== Sec3 (Exocyst complex component 1) in Drosophila melanogaster ==

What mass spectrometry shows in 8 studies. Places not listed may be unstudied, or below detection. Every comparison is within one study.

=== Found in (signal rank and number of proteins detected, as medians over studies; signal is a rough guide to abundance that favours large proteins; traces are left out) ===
  prepupa; rank 1500 of 6900 (1 study)
  S2R+ cells; rank 1300 of 4200 (1 study)
  preblastoderm embryo extract; rank 1400 of 2500 (1 study)
  larva; rank 2000 of 5000 (1 study)
  head; rank 2300 of 5800 (2 studies, 2000 to 2600)
  testis; rank 3900 of 5700 (1 study)

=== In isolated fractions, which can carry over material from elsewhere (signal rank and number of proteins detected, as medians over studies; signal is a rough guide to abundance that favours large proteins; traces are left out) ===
  ovarian somatic cells, chromatin; rank 140 of 690 (1 study)
  S2 cells, lipid droplets; rank 1000 of 4100 (1 study)